**Rmnd5b, E3 ubiquitin-protein transferase RMND5B in Mus musculus**

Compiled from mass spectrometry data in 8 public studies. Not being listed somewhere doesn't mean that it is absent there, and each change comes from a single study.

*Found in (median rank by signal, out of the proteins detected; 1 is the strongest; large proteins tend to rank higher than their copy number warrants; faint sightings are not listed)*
• Th2 cells	rank 3800 of 7100 (1 study)
• testis	rank 5800 of 9500 (2 studies, 5700 to 5800)
• CD8+ T cells	rank 5300 of 7900 (1 study)

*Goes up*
• early pachytene vs zygotene spermatocytes — sorted male germ cells from mouse testis — quantified only in Early pachytene (n=3)

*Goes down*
• CD3/CD28 activation for 24 h vs non-stimulated, empty vector — primary CD4+ T cells from mice transduced with an empty vector — 1.9× (n=4)
• CD3/CD28 activation for 48 h vs non-stimulated, empty vector — primary CD4+ T cells from mice transduced with an empty vector — 2× (n=4)
• 6-AN/Cys@ZIF-8 (24 h) vs untreated — mouse Hepa1-6 hepatoma cells — quantified only in control (n=4)
• CpG vs mock — MutuDC dendritic cell line from mouse — 1.8× (n=3)
• zygotene vs leptotene spermatocytes — sorted male germ cells from mouse testis — quantified only in Leptotene (n=3)